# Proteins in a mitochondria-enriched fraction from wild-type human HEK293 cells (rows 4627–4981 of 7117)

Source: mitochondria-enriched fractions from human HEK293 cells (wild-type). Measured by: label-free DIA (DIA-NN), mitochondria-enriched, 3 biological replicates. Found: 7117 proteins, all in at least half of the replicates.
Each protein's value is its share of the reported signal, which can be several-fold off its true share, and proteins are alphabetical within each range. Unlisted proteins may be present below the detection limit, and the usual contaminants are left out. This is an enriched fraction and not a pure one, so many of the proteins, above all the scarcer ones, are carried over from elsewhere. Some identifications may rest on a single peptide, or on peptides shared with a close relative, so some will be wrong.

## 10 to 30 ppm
ABHD18 (Protein ABHD18): annotated in: secreted; ABRACL (Costars family protein ABRACL); ADGRG6 (Adhesion G-protein coupled receptor G6): annotated in: cell membrane; ADNP2 (Activity-dependent neuroprotector homeobox protein 2): annotated in: nucleus; ADO (2-aminoethanethiol dioxygenase); AHNAK2 (Protein AHNAK2): annotated in: nucleus; AKAP8 (A-kinase anchor protein 8): annotated in: nucleus and nucleolus; AKR1A1 (Aldo-keto reductase family 1 member A1): annotated in: cytoplasm and cytosol; ALPL (Alkaline phosphatase, tissue-nonspecific isozyme): annotated in: cell membrane and extracellular vesicle membrane; ANGEL1 (Protein angel homolog 1).
ANGEL2 (Protein angel homolog 2); ANKFY1 (Rabankyrin-5): annotated in: cytoplasm and endosome membrane; ANLN (Anillin): annotated in: nucleus and cytoplasm; APAF1 (Apoptotic protease-activating factor 1): annotated in: cytoplasm; ARMC6 (Armadillo repeat-containing protein 6); ARV1 (Protein ARV1): annotated in: endoplasmic reticulum; ASPM (Abnormal spindle-like microcephaly-associated protein): annotated in: cytoplasm and cytoskeleton; ASPSCR1 (Tether containing UBX domain for GLUT4): annotated in: endomembrane system and endoplasmic reticulum; ATAD2B (ATPase family AAA domain-containing protein 2B): annotated in: nucleus; ATXN2 (Ataxin-2): annotated in: cytoplasm.
AXL (Tyrosine-protein kinase receptor UFO): annotated in: cell membrane; BAZ1A (Bromodomain adjacent to zinc finger domain protein 1A): annotated in: nucleus; BBX (HMG box transcription factor BBX): annotated in: nucleus; BET1L (BET1-like protein): annotated in: Golgi; BNIP3L (BCL2/adenovirus E1B 19 kDa protein-interacting protein 3-like): annotated in: nucleus and endoplasmic reticulum; BRPF3 (Bromodomain and PHD finger-containing protein 3): annotated in: nucleus; C1orf198 (Uncharacterized protein C1orf198): annotated in: cytoplasm; C3orf38 (Uncharacterized protein C3orf38); CBFB (Core-binding factor subunit beta): annotated in: nucleus; CCDC69 (Coiled-coil domain-containing protein 69): annotated in: cytoplasm and cytoskeleton.
CCDC88A (Girdin): annotated in: cell membrane and cytoplasm; CCS (Copper chaperone for superoxide dismutase): annotated in: cytoplasm; CDC34 (Ubiquitin-conjugating enzyme E2 R1): annotated in: cytoplasm and nucleus; CEP20 (Centrosomal protein 20): annotated in: cytoplasm and cytoskeleton; CEP44 (Centrosomal protein of 44 kDa): annotated in: cytoplasm and cytoskeleton; CEP55 (Centrosomal protein of 55 kDa): annotated in: cytoplasm and cytoskeleton; CEP72 (Centrosomal protein of 72 kDa): annotated in: cytoplasm and cytoskeleton; CFAP74 (Cilia- and flagella-associated protein 74): annotated in: cytoplasm and cytoskeleton; CHEK1 (Serine/threonine-protein kinase Chk1): annotated in: nucleus and chromosome; CHST10 (Carbohydrate sulfotransferase 10): annotated in: Golgi.
CHUK (Inhibitor of nuclear factor kappa-B kinase subunit alpha): annotated in: cytoplasm and nucleus; CLDN7 (Claudin-7): annotated in: cell membrane and basolateral cell membrane; CNTRL (Centriolin): annotated in: cytoplasm and cytoskeleton; COMMD10 (COMM domain-containing protein 10): annotated in: cytoplasm and nucleus; COPS2 (COP9 signalosome complex subunit 2): annotated in: cytoplasm and nucleus; COPS7A (COP9 signalosome complex subunit 7a): annotated in: cytoplasm and nucleus; COX10 (Protoheme IX farnesyltransferase, mitochondrial): annotated in: mitochondrion; CPQ (Carboxypeptidase Q): annotated in: endoplasmic reticulum and Golgi; CRLF1 (Cytokine receptor-like factor 1): annotated in: secreted; CSNK1G2 (Casein kinase I isoform gamma-2): annotated in: cytoplasm and cell cortex.
CUL9 (Cullin-9): annotated in: cytoplasm; CWF19L1 (CWF19-like protein 1); CYBC1 (Cytochrome b-245 chaperone 1): annotated in: endoplasmic reticulum; DAZAP1 (DAZ-associated protein 1): annotated in: cytoplasm and nucleus; DBNL (Drebrin-like protein): annotated in: cytoplasm and cytoskeleton; DHX34 (Probable ATP-dependent RNA helicase DHX34); DIAPH2 (Protein diaphanous homolog 2): annotated in: cytoplasm and cytosol; DLG5 (Disks large homolog 5): annotated in: cell junction and cell membrane; DNAJC16 (DnaJ homolog subfamily C member 16): annotated in: endoplasmic reticulum; DPP3 (Dipeptidyl peptidase 3): annotated in: cytoplasm and cytosol.
DPYSL5 (Dihydropyrimidinase-related protein 5): annotated in: cytoplasm; DTNB (Dystrobrevin beta): annotated in: cytoplasm and postsynaptic density; DUS3L (tRNA-dihydrouridine(47) synthase [NAD(P)(+)]-like); ECT2 (Protein ECT2): annotated in: nucleus and cytoplasm; EGFL7 (Epidermal growth factor-like protein 7): annotated in: secreted and extracellular space; EHMT1 (Histone-lysine N-methyltransferase EHMT1): annotated in: nucleus and chromosome; EIF2B1 (Translation initiation factor eIF2B subunit alpha): annotated in: cytoplasm and cytosol; EIPR1 (EARP and GARP complex-interacting protein 1): annotated in: Golgi; EML3 (Echinoderm microtubule-associated protein-like 3): annotated in: cytoplasm and cytoskeleton; EPHA4 (Ephrin type-A receptor 4): annotated in: cell membrane and cell projection.
EPHB2 (Ephrin type-B receptor 2): annotated in: cell membrane and cell projection; ERICH5 (Glutamate-rich protein 5); ESF1 (ESF1 homolog): annotated in: nucleus and nucleolus; FAT4 (Protocadherin Fat 4): annotated in: membrane; FBXL19 (F-box/LRR-repeat protein 19): annotated in: cytoplasm and nucleus; FBXO22 (F-box only protein 22): annotated in: cytoplasm and nucleus; FBXO45 (F-box/SPRY domain-containing protein 1): annotated in: secreted and postsynaptic cell membrane; FGF2 (Fibroblast growth factor 2): annotated in: secreted and nucleus; FGFR2 (Fibroblast growth factor receptor 2): annotated in: cell membrane and Golgi; FICD (Protein adenylyltransferase FICD): annotated in: endoplasmic reticulum.
FMNL3 (Formin-like protein 3): annotated in: cytoplasm and cell membrane; FOXC1 (Forkhead box protein C1): annotated in: nucleus; FRS2 (Fibroblast growth factor receptor substrate 2): annotated in: endomembrane system; G6PC3 (Glucose-6-phosphatase 3): annotated in: endoplasmic reticulum; GALNT5 (Polypeptide N-acetylgalactosaminyltransferase 5): annotated in: Golgi; GAP43 (Neuromodulin): annotated in: cell membrane and cell projection; GATD1 (Glutamine amidotransferase-like class 1 domain-containing protein 1): annotated in: secreted and early endosome; GK5 (Glycerol kinase 5): annotated in: cytoplasm; GLUL (Glutamine synthetase): annotated in: cytoplasm and cytosol; GNB1L (Guanine nucleotide-binding protein subunit beta-like protein 1): annotated in: cytoplasm and nucleus.
GNPDA1 (Glucosamine-6-phosphate deaminase 1): annotated in: cytoplasm; GPM6A (Neuronal membrane glycoprotein M6-a): annotated in: cell membrane and cell projection; GTF2F2 (General transcription factor IIF subunit 2): annotated in: nucleus; GTPBP2 (GTP-binding protein 2); HELZ2 (3'-5' exoribonuclease HELZ2): annotated in: cytoplasm; HERC4 (Probable E3 ubiquitin-protein ligase HERC4): annotated in: cytoplasm and cytosol; HEXIM1 (Protein HEXIM1): annotated in: nucleus and cytoplasm; HMGCR (3-hydroxy-3-methylglutaryl-coenzyme A reductase): annotated in: endoplasmic reticulum and peroxisome; HS6ST1 (Heparan-sulfate 6-O-sulfotransferase 1): annotated in: membrane; HS6ST2 (Heparan-sulfate 6-O-sulfotransferase 2): annotated in: membrane.
IL6ST (Interleukin-6 receptor subunit beta): annotated in: cell membrane and secreted; INO80 (Chromatin-remodeling ATPase INO80): annotated in: cytoplasm and nucleus; INTS4 (Integrator complex subunit 4): annotated in: nucleus and cytoplasm; INTS6 (Integrator complex subunit 6): annotated in: nucleus and chromosome; IQGAP2 (Ras GTPase-activating-like protein IQGAP2); IRF2BP1 (Interferon regulatory factor 2-binding protein 1): annotated in: nucleus; IRF2BPL (Probable E3 ubiquitin-protein ligase IRF2BPL): annotated in: nucleus; ISY1 (Pre-mRNA-splicing factor ISY1 homolog): annotated in: nucleus; ISYNA1 (Inositol-3-phosphate synthase 1): annotated in: cytoplasm; KCNJ8 (ATP-sensitive inward rectifier potassium channel 8): annotated in: membrane.
KIF16B (Kinesin-like protein KIF16B): annotated in: cytoplasm and cytoskeleton; KIF9 (Kinesin-like protein KIF9): annotated in: cytoplasm and cytoskeleton; KLHDC4 (Kelch domain-containing protein 4); KLHL15 (Kelch-like protein 15): annotated in: nucleus; KRIT1 (Krev interaction trapped protein 1): annotated in: cytoplasm and cytoskeleton; LARGE1 (Xylosyl- and glucuronyltransferase LARGE1): annotated in: Golgi; LEPR (Leptin receptor): annotated in: cell membrane and basolateral cell membrane; LGMN (Legumain): annotated in: lysosome; LIAS (Lipoyl synthase, mitochondrial): annotated in: mitochondrion; MAP6 (Microtubule-associated protein 6): annotated in: cytoplasm and cytoskeleton.
MAP7D3 (MAP7 domain-containing protein 3): annotated in: cytoplasm and cytoskeleton; MBIP (MAP3K12-binding inhibitory protein 1): annotated in: nucleus and cytoplasm; MCEE (Methylmalonyl-CoA epimerase, mitochondrial): annotated in: mitochondrion; ME1 (NADP-dependent malic enzyme): annotated in: cytoplasm; MED24 (Mediator of RNA polymerase II transcription subunit 24): annotated in: nucleus; MED30 (Mediator of RNA polymerase II transcription subunit 30): annotated in: nucleus; MFAP3 (Microfibril-associated glycoprotein 3): annotated in: cell membrane; MICB (MHC class I polypeptide-related sequence B): annotated in: cell membrane; MMS19 (MMS19 nucleotide excision repair protein homolog): annotated in: nucleus and cytoplasm; MPHOSPH6 (M-phase phosphoprotein 6): annotated in: nucleus and nucleolus.
MTHFSD (Methenyltetrahydrofolate synthase domain-containing protein); MXI1 (Max-interacting protein 1): annotated in: nucleus; NAA10 (N-alpha-acetyltransferase 10): annotated in: cytoplasm and nucleus; NFATC1 (Nuclear factor of activated T-cells, cytoplasmic 1): annotated in: cytoplasm and nucleus; NHLRC3 (NHL repeat-containing protein 3): annotated in: secreted; NOP16 (Nucleolar protein 16): annotated in: nucleus and nucleolus; NOTCH3 (Neurogenic locus notch homolog protein 3): annotated in: cell membrane and nucleus; NR2C2 (Nuclear receptor subfamily 2 group C member 2): annotated in: nucleus; NSUN3 (tRNA (cytosine(34)-C(5))-methyltransferase, mitochondrial): annotated in: mitochondrion; NUFIP1 (FMR1-interacting protein NUFIP1): annotated in: nucleus.
OCC1 (Overexpressed in colon carcinoma 1 protein); OGFR (Opioid growth factor receptor): annotated in: cytoplasm and nucleus; OSBPL5 (Oxysterol-binding protein-related protein 5): annotated in: endoplasmic reticulum; OSBPL6 (Oxysterol-binding protein-related protein 6): annotated in: cytoplasm and cytosol; OSGEPL1 (tRNA N6-adenosine threonylcarbamoyltransferase, mitochondrial): annotated in: mitochondrion; PAG1 (Phosphoprotein associated with glycosphingolipid-enriched microdomains 1): annotated in: cell membrane; PANK4 (4'-phosphopantetheine phosphatase): annotated in: cytoplasm; PAOX (Peroxisomal N(1)-acetyl-spermine/spermidine oxidase): annotated in: peroxisome and cytoplasm; PAPSS1 (Bifunctional 3'-phosphoadenosine 5'-phosphosulfate synthase 1); PARG (Poly(ADP-ribose) glycohydrolase): annotated in: nucleus and cytoplasm.
PCBP2 (Poly(rC)-binding protein 2): annotated in: nucleus and cytoplasm; PCDH9 (Protocadherin-9): annotated in: cell membrane; PCDHB13 (Protocadherin beta-13): annotated in: cell membrane; PCDHGA9 (Protocadherin gamma-A9): annotated in: cell membrane; PFKM (ATP-dependent 6-phosphofructokinase, muscle type): annotated in: cytoplasm; PHC3 (Polyhomeotic-like protein 3): annotated in: nucleus; PIGQ (Phosphatidylinositol N-acetylglucosaminyltransferase subunit Q): annotated in: membrane; PIK3R4 (Phosphoinositide 3-kinase regulatory subunit 4): annotated in: late endosome and cytoplasmic vesicle; PLCB4 (1-phosphatidylinositol 4,5-bisphosphate phosphodiesterase beta-4): annotated in: cell membrane; PLD6 (Mitochondrial cardiolipin hydrolase): annotated in: mitochondrion and Golgi.
POLR1E (DNA-directed RNA polymerase I subunit RPA49): annotated in: nucleus and nucleolus; POLR2E (DNA-directed RNA polymerases I, II, and III subunit RPABC1): annotated in: nucleus and nucleolus; POU2F1 (POU domain, class 2, transcription factor 1): annotated in: nucleus; PPIL3 (Peptidyl-prolyl cis-trans isomerase-like 3); PPP4C (Serine/threonine-protein phosphatase 4 catalytic subunit): annotated in: cytoplasm and nucleus; PPP6C (Serine/threonine-protein phosphatase 6 catalytic subunit): annotated in: mitochondrion and cytoplasm; PRMT3 (Protein arginine N-methyltransferase 3): annotated in: cytoplasm and cytosol; PSMB3 (Proteasome subunit beta type-3): annotated in: cytoplasm and nucleus; PSMD6 (26S proteasome non-ATPase regulatory subunit 6); PSMG1 (Proteasome assembly chaperone 1): annotated in: cytoplasm and endoplasmic reticulum.
PSTPIP2 (Proline-serine-threonine phosphatase-interacting protein 2): annotated in: cytoplasm and membrane; PTCD2 (Pentatricopeptide repeat-containing protein 2, mitochondrial): annotated in: mitochondrion; PTDSS2 (Phosphatidylserine synthase 2): annotated in: endoplasmic reticulum; PTP4A2 (Protein tyrosine phosphatase type IVA 2): annotated in: cell membrane and early endosome; PUM2 (Pumilio homolog 2): annotated in: cytoplasm and cytoplasmic granule; RAB11FIP2 (Rab11 family-interacting protein 2): annotated in: cell projection and phagocytic cup; RAC3 (Ras-related C3 botulinum toxin substrate 3): annotated in: cytoplasm and endomembrane system; RB1 (Retinoblastoma-associated protein): annotated in: nucleus and cytoplasm; RBM26 (RNA-binding protein 26); RGP1 (RAB6A-GEF complex partner protein 2): annotated in: cytoplasm and cytosol.
RGS21 (Regulator of G-protein signaling 21); RICTOR (Rapamycin-insensitive companion of mTOR): annotated in: cell membrane and endoplasmic reticulum; RLBP1 (Retinaldehyde-binding protein 1): annotated in: cytoplasm; RMDN2 (Regulator of microtubule dynamics protein 2): annotated in: membrane and cytoplasm; RNASEH2C (Ribonuclease H2 subunit C): annotated in: nucleus; RNF214 (RING finger protein 214); ROR1 (Inactive tyrosine-protein kinase transmembrane receptor ROR1): annotated in: membrane and cell projection; RPP38 (Ribonuclease P protein subunit p38): annotated in: nucleus and nucleolus; RPS15 (Small ribosomal subunit protein uS19): annotated in: cytoplasm; RREB1 (Ras-responsive element-binding protein 1): annotated in: nucleus.
RXRA (Retinoic acid receptor RXR-alpha): annotated in: nucleus and cytoplasm; SAG (S-arrestin): annotated in: cell projection and cilium; SAMD8 (Sphingomyelin synthase-related protein 1): annotated in: endoplasmic reticulum; SAR1B (Small COPII coat GTPase SAR1B): annotated in: endoplasmic reticulum and Golgi; SCAF1 (Splicing factor, arginine/serine-rich 19): annotated in: nucleus; SCIN (Scinderin): annotated in: cytoplasm and cytoskeleton; SCYL2 (SCY1-like protein 2): annotated in: cytoplasmic vesicle and clathrin-coated vesicle; SEMA4F (Semaphorin-4F): annotated in: cell membrane and postsynaptic density; SERPINB1 (Leukocyte elastase inhibitor): annotated in: secreted and cytoplasm; SERPING1 (Plasma protease C1 inhibitor): annotated in: secreted.
SETX (Probable helicase senataxin): annotated in: nucleus and nucleoplasm; SGMS1 (Phosphatidylcholine:ceramide cholinephosphotransferase 1): annotated in: Golgi; SH3KBP1 (SH3 domain-containing kinase-binding protein 1): annotated in: cytoplasm and cytoskeleton; SIPA1L2 (Signal-induced proliferation-associated 1-like protein 2); SKIC8 (Superkiller complex protein 8): annotated in: nucleus and cytoplasm; SKP2 (S-phase kinase-associated protein 2): annotated in: cytoplasm and nucleus; SLC15A4 (Solute carrier family 15 member 4): annotated in: lysosome and endosome membrane; SLC25A26 (Mitochondrial S-adenosylmethionine carrier protein): annotated in: mitochondrion; SLC25A35 (Solute carrier family 25 member 35): annotated in: mitochondrion; SLC26A11 (Sodium-independent sulfate anion transporter): annotated in: cell membrane and lysosome.
SMAD1 (Mothers against decapentaplegic homolog 1): annotated in: cytoplasm and nucleus; SMAD3 (Mothers against decapentaplegic homolog 3): annotated in: cytoplasm and nucleus; SMCR8 (Guanine nucleotide exchange protein SMCR8): annotated in: cytoplasm and nucleus; SORD (Sorbitol dehydrogenase): annotated in: mitochondrion and cell projection; SPATA33 (Spermatogenesis-associated protein 33): annotated in: cytoplasm and cytosol; STAU2 (Double-stranded RNA-binding protein Staufen homolog 2): annotated in: cytoplasm and nucleus; STK38 (Serine/threonine-protein kinase 38): annotated in: nucleus and cytoplasm; SUGCT (Succinyl-CoA:glutarate CoA-transferase): annotated in: mitochondrion; TAF5 (Transcription initiation factor TFIID subunit 5): annotated in: nucleus; TAF7L (Transcription initiation factor TFIID subunit 7-like): annotated in: nucleus and cytoplasm.
TAFAZZIN (Tafazzin): annotated in: mitochondrion and cytoplasm; TATDN1 (Deoxyribonuclease TATDN1): annotated in: nucleus; TBC1D15 (TBC1 domain family member 15): annotated in: cytoplasm; TBCE (Tubulin-specific chaperone E): annotated in: cytoplasm and cytoskeleton; TCEAL4 (Transcription elongation factor A protein-like 4): annotated in: nucleus; TCHP (Trichoplein keratin filament-binding protein): annotated in: cytoplasm and cytoskeleton; TERF1 (Telomeric repeat-binding factor 1): annotated in: nucleus and cytoplasm; TERF2 (Telomeric repeat-binding factor 2): annotated in: nucleus and chromosome; TEX30 (Testis-expressed protein 30); TFB2M (Dimethyladenosine transferase 2, mitochondrial): annotated in: mitochondrion.
THOC7 (THO complex subunit 7): annotated in: cytoplasm and nucleus; TIGAR (Fructose-2,6-bisphosphatase TIGAR): annotated in: cytoplasm and nucleus; TLCD3A (TLC domain-containing protein 3A): annotated in: cell membrane; TMEM143 (Transmembrane protein 143): annotated in: membrane; TMEM219 (Insulin-like growth factor-binding protein 3 receptor): annotated in: cell membrane; TNRC6A (Trinucleotide repeat-containing gene 6A protein): annotated in: cytoplasm and p-body; TOMM40L (Mitochondrial import receptor subunit TOM40B): annotated in: mitochondrion; TRAK1 (Trafficking kinesin-binding protein 1): annotated in: cytoplasm and nucleus; TRAPPC8 (Trafficking protein particle complex subunit 8): annotated in: Golgi; TRAPPC9 (Trafficking protein particle complex subunit 9): annotated in: Golgi and endoplasmic reticulum.
TRIM3 (Tripartite motif-containing protein 3): annotated in: cytoplasm and early endosome; TRIM50 (E3 ubiquitin-protein ligase TRIM50): annotated in: cytoplasm; TRIM65 (E3 ubiquitin-protein ligase TRIM65): annotated in: cytoplasm; TRPM4 (Transient receptor potential cation channel subfamily M member 4): annotated in: cell membrane and endoplasmic reticulum; TSN (Translin): annotated in: cytoplasm and nucleus; TSPAN11 (Tetraspanin-11): annotated in: membrane; TVP23B (Golgi apparatus membrane protein TVP23 homolog B): annotated in: membrane; TXNRD1 (Thioredoxin reductase 1, cytoplasmic): annotated in: cytoplasm and nucleus; UAP1 (UDP-N-acetylhexosamine pyrophosphorylase): annotated in: cytoplasm and cytosol; UFM1 (Ubiquitin-fold modifier 1): annotated in: nucleus and cytoplasm.
UPF3B (Regulator of nonsense transcripts 3B): annotated in: nucleus and cytoplasm; URB1 (Nucleolar pre-ribosomal-associated protein 1): annotated in: nucleus and nucleolus; USF1 (Upstream stimulatory factor 1): annotated in: nucleus; USP11 (Ubiquitin carboxyl-terminal hydrolase 11): annotated in: nucleus and cytoplasm; USP33 (Ubiquitin carboxyl-terminal hydrolase 33): annotated in: cytoplasm and perinuclear region; VASP (Vasodilator-stimulated phosphoprotein): annotated in: cytoplasm and cytoskeleton; VPS52 (Vacuolar protein sorting-associated protein 52 homolog): annotated in: Golgi and endosome membrane; WDR44 (WD repeat-containing protein 44): annotated in: cytoplasm and cytosol; WDR81 (WD repeat-containing protein 81): annotated in: early endosome membrane and late endosome membrane; XAB2 (Pre-mRNA-splicing factor SYF1): annotated in: nucleus.
XPO5 (Exportin-5): annotated in: nucleus and cytoplasm; ZC3H15 (Zinc finger CCCH domain-containing protein 15): annotated in: cytoplasm and nucleus; ZDHHC16 (Palmitoyltransferase ZDHHC16): annotated in: endoplasmic reticulum; ZDHHC3 (Palmitoyltransferase ZDHHC3): annotated in: Golgi; ZFHX3 (Zinc finger homeobox protein 3): annotated in: nucleus and cytoplasm; ZFYVE19 (Abscission/NoCut checkpoint regulator): annotated in: cytoplasm and cytoskeleton; ZMYM3 (Zinc finger MYM-type protein 3): annotated in: nucleus; ZNF146 (Zinc finger protein OZF): annotated in: nucleus; ZNHIT2 (Zinc finger HIT domain-containing protein 2).

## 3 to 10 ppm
ABHD13 (Protein ABHD13): annotated in: membrane; ANAPC1 (Anaphase-promoting complex subunit 1); ARHGAP21 (Rho GTPase-activating protein 21): annotated in: Golgi and cell junction; ARHGAP5 (Rho GTPase-activating protein 5): annotated in: cytoplasm and cell membrane; ARHGEF7 (Rho guanine nucleotide exchange factor 7): annotated in: cell junction and focal adhesion; ARPIN (Arpin): annotated in: cell projection and lamellipodium; BAG5 (BAG family molecular chaperone regulator 5); BMP7 (Bone morphogenetic protein 7): annotated in: secreted; C12orf57 (Protein C10): annotated in: cytoplasm; CAB39 (Calcium-binding protein 39): annotated in: cytoplasm; CCDC138 (Coiled-coil domain-containing protein 138); CFDP1 (Craniofacial development protein 1): annotated in: chromosome and centromere; CHD3 (Chromodomain-helicase-DNA-binding protein 3): annotated in: nucleus and pml body; COL12A1 (Collagen alpha-1(XII) chain): annotated in: secreted and extracellular space; CRACR2A (EF-hand calcium-binding domain-containing protein 4B): annotated in: cytoplasm and cytoskeleton; CRELD1 (Protein disulfide isomerase CRELD1): annotated in: membrane.
CSTF2T (Cleavage stimulation factor subunit 2 tau variant): annotated in: nucleus; CUL4A (Cullin-4A); DAGLA (Diacylglycerol lipase-alpha): annotated in: cell membrane and postsynaptic density membrane; DCP2 (m7GpppN-mRNA hydrolase): annotated in: cytoplasm and p-body; DCTPP1 (dCTP pyrophosphatase 1): annotated in: mitochondrion and nucleus; DHX35 (Probable ATP-dependent RNA helicase DHX35); ECD (Protein ecdysoneless homolog): annotated in: cytoplasm and nucleus; EFCAB14 (EF-hand calcium-binding domain-containing protein 14); EPS15 (Epidermal growth factor receptor substrate 15): annotated in: cytoplasm and cell membrane; ERCC6L (DNA excision repair protein ERCC-6-like): annotated in: chromosome and centromere; ETNK1 (Ethanolamine kinase 1): annotated in: cytoplasm; FGD4 (FYVE, RhoGEF and PH domain-containing protein 4): annotated in: cytoplasm and cytoskeleton; FKBP7 (Peptidyl-prolyl cis-trans isomerase FKBP7): annotated in: endoplasmic reticulum; GALM (Galactose mutarotase): annotated in: cytoplasm; GCC1 (GRIP and coiled-coil domain-containing protein 1): annotated in: cytoplasm and Golgi; HECTD3 (E3 ubiquitin-protein ligase HECTD3): annotated in: cytoplasm and perinuclear region.
HERC5 (E3 ISG15--protein ligase HERC5): annotated in: cytoplasm and perinuclear region; IFT140 (Intraflagellar transport protein 140 homolog): annotated in: cytoplasm and cytoskeleton; KLHL9 (Kelch-like protein 9); KNTC1 (Kinetochore-associated protein 1): annotated in: cytoplasm and nucleus; LENG8 (Leukocyte receptor cluster member 8); LRIG1 (Leucine-rich repeats and immunoglobulin-like domains protein 1): annotated in: cell membrane; LRRTM4 (Leucine-rich repeat transmembrane neuronal protein 4): annotated in: cell membrane and postsynaptic cell membrane; LTBP4 (Latent-transforming growth factor beta-binding protein 4): annotated in: secreted and extracellular space; MPHOSPH10 (U3 small nucleolar ribonucleoprotein protein MPP10): annotated in: nucleus and nucleolus; NEK1 (Serine/threonine-protein kinase Nek1): annotated in: nucleus and cytoplasm; NIBAN2 (Protein Niban 2): annotated in: cytoplasm and cytosol; NR3C1 (Glucocorticoid receptor): annotated in: cytoplasm and nucleus; PALM3 (Paralemmin-3): annotated in: cytoplasm and cell membrane; PARN (Poly(A)-specific ribonuclease PARN): annotated in: nucleus and cytoplasm; PARP14 (Protein mono-ADP-ribosyltransferase PARP14): annotated in: nucleus and cytoplasm; PCYT2 (Ethanolamine-phosphate cytidylyltransferase).
PDE10A (cAMP and cAMP-inhibited cGMP 3',5'-cyclic phosphodiesterase 10A): annotated in: cytoplasm and cytosol; PITHD1 (PITH domain-containing protein 1): annotated in: cytoplasm; PLEKHB1 (Pleckstrin homology domain-containing family B member 1): annotated in: membrane and cytoplasm; PML (Protein PML): annotated in: nucleus and nucleoplasm; POLR2D (DNA-directed RNA polymerase II subunit RPB4): annotated in: nucleus; POLR3E (DNA-directed RNA polymerase III subunit RPC5): annotated in: nucleus; PPM1A (Protein phosphatase 1A): annotated in: nucleus and cytoplasm; PPP3CC (Serine/threonine-protein phosphatase 2B catalytic subunit gamma isoform): annotated in: mitochondrion; RBBP5 (Retinoblastoma-binding protein 5): annotated in: nucleus; RBM27 (RNA-binding protein 27): annotated in: cytoplasm and nucleus; RETREG1 (Reticulophagy regulator 1): annotated in: Golgi and endoplasmic reticulum; RPL29 (Large ribosomal subunit protein eL29): annotated in: cytoplasm; RPS6KB2 (Ribosomal protein S6 kinase beta-2): annotated in: cytoplasm and nucleus; RTN4RL2 (Reticulon-4 receptor-like 2): annotated in: cell membrane and membrane raft; S100A8 (Protein S100-A8): annotated in: secreted and cytoplasm; SCAPER (S phase cyclin A-associated protein in the endoplasmic reticulum): annotated in: endoplasmic reticulum and nucleus.
SINHCAF (SIN3-HDAC complex-associated factor): annotated in: nucleus; SLC24A2 (Sodium/potassium/calcium exchanger 2): annotated in: cell membrane; SLC38A2 (Sodium-coupled neutral amino acid symporter 2): annotated in: cell membrane; SLC66A3 (Solute carrier family 66 member 3): annotated in: membrane; STAT3 (Signal transducer and activator of transcription 3): annotated in: cytoplasm and nucleus; SUOX (Sulfite oxidase, mitochondrial): annotated in: mitochondrion; TAF9 (Transcription initiation factor TFIID subunit 9): annotated in: nucleus; TFG (Protein TFG): annotated in: endoplasmic reticulum; TLE3 (Transducin-like enhancer protein 3): annotated in: nucleus; TLR1 (Toll-like receptor 1): annotated in: cell membrane and cytoplasmic vesicle; TMEM231 (Transmembrane protein 231): annotated in: cell projection and cilium membrane; TNFRSF10D (Tumor necrosis factor receptor superfamily member 10D): annotated in: membrane; TPCN1 (Two pore channel protein 1): annotated in: lysosome and endosome membrane; TRIM59 (Tripartite motif-containing protein 59): annotated in: endoplasmic reticulum; TXNIP (Thioredoxin-interacting protein): annotated in: cytoplasm and nucleus; UBE3C (Ubiquitin-protein ligase E3C).
URB2 (Unhealthy ribosome biogenesis protein 2 homolog): annotated in: nucleus and nucleolus; USP47 (Ubiquitin carboxyl-terminal hydrolase 47): annotated in: cytoplasm; VCAN (Versican core protein): annotated in: secreted and extracellular space; XPO4 (Exportin-4): annotated in: cytoplasm and nucleus; YBEY (Endoribonuclease YbeY): annotated in: nucleus; ZSCAN26 (Zinc finger and SCAN domain-containing protein 26): annotated in: nucleus.